**Phosphatase, orphan 2 (phospho2), Danio rerio**

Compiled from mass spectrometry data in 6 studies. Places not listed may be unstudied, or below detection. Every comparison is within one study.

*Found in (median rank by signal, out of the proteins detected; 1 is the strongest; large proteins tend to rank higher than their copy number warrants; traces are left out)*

• liver; rank 950 of 5200 (1 study)
• embryo; rank 2500 of 7700 (1 study)
• PAC2 cells; rank 2400 of 6400 (1 study)
• larva; rank 2600 of 6000 (1 study)
• atrium; rank 3500 of 5300 (1 study)
• larval trunk; rank 4600 of 6800 (1 study)

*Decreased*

• day 28 (late stationary phase) vs day 4 (early exponential phase), in zebrafish PAC2 embryonic cell line cultured cells: 1.8× (n=3)